# Dihydrolipoyllysine-residue succinyltransferase component of 2-oxoglutarate dehydrogenase complex, mitochondrial (DLST), Bos taurus

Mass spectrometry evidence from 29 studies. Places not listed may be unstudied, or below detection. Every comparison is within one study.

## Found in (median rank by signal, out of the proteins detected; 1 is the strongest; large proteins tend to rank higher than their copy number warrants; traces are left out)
- 4-6 cell embryo — no. 42 of 1600 (1 study)
- 8-12 cell embryo — no. 42 of 1600 (1 study)
- embryo — no. 45 of 1700 (1 study)
- kidney — no. 160 of 5200 (1 study)
- blastocyst — no. 100 of 2200 (2 studies, 82 to 120)
- myoblasts — no. 270 of 4800 (1 study)
- MDBK cells (Bos taurus with Caprine alphaherpesvirus 1) — no. 250 of 3100 (1 study)
- sperm — no. 200 of 1700 (3 studies, 110 to 230)
- oocytes — no. 130 of 700 (2 studies, 88 to 180)
- MDBK cells — no. 290 of 3100 (1 study)
- granulosa cells — no. 380 of 4100 (1 study)
- rumen wall — no. 180 of 560 (1 study)
- testis — no. 500 of 4400 (1 study)
- cumulus cells — no. 350 of 2100 (1 study)
- liver — no. 220 of 720 (1 study)
- milk somatic cells — no. 330 of 1500 (1 study)
- cerebral cortex — no. 310 of 1200 (1 study)
- longissimus thoracis muscle — no. 220 of 600 (1 study)
- skeletal muscle — no. 300 of 940 (1 study)
- arcuate nucleus — no. 640 of 4300 (1 study)
- rumen epithelium — no. 560 of 3000 (1 study)
- corpus luteum — no. 480 of 1700 (1 study)
- submandibular gland — no. 700 of 3100 (1 study)
- anterior pituitary — no. 800 of 3800 (1 study)
- endometrial epithelial cells — no. 930 of 1700 (1 study)

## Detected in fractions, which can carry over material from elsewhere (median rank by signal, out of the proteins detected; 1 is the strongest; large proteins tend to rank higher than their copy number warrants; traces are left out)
- heart, mitochondria — no. 59 of 3500 (1 study)
- liver, membranes — no. 83 of 1000 (1 study)
- rod outer segments, membranes — no. 450 of 2900 (1 study)
- oviduct, decellularized extracellular matrix — no. 450 of 2500 (1 study)
- endometrium, decellularized extracellular matrix — no. 440 of 1900 (1 study)
- ovarian medulla, decellularized extracellular matrix — no. 640 of 2200 (1 study)

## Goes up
- pregnancy month >7 vs month 1-2, in corpus luteum of German Fleckvieh dairy cows: 2.2-fold (n=8)
- conventional differentiation medium vs undifferentiated myoblasts in myoblast medium, in primary bovine myoblast lines derived from skeletal muscle and expanded in culture: 1.9-fold (n=2)